teq (Tequila, isoform G), Drosophila melanogaster [Q9VSU2]

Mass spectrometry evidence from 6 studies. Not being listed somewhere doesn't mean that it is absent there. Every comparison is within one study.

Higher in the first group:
- whole third instar Drosophila melanogaster larvae | heterozygous atg2 mutation vs mtDNA mutator alone | 1.6x (n=4)
- Drosophila melanogaster prepupae | Lsp2 knockdown vs control | 2.3x (n=6)
- wing imaginal discs of third-instar larvae of Drosophila melanogaster | RpS3 heterozygous mutant vs wild type | 1.8x (n=3)

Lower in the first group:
- adult female Drosophila melanogaster at day 4 | Lsp2 RNAi vs lacZ RNAi control | 1.8x (n=6)
- fat body of third instar Drosophila melanogaster larvae | POLγ exonuclease-deficient mtDNA mutator vs tamas wild-type control | 4.4x (n=4)

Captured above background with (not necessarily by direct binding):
- biotinylated proteins pulled down from larval hemolymph of Drosophila melanogaster expressing a biotin ligase in the fat body | Golgi Mgat2-TurboID vs lacZ control without TurboID | 23x (n=3)
- biotinylated proteins pulled down from larval hemolymph of Drosophila melanogaster expressing a biotin ligase in the fat body | Golgi Mgat2-TurboID vs cytosolic V5-TurboID | 2.5x (n=3)
- biotinylated proteins pulled down from larval hemolymph of Drosophila melanogaster expressing a biotin ligase in the fat body | ER BirA*G3-ER vs lacZ control without TurboID | 20x (n=3)
- anti-HA pull-downs from body-wall carcass of third-instar Drosophila melanogaster larvae expressing the transgene in muscle (Mef2-GAL4) | HA-LUBEL 1-872 pull-down vs LacZ control | 17x (n=2)

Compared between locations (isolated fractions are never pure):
- Drosophila melanogaster | jump muscle vs flight muscle | 1.7x lower (n=2)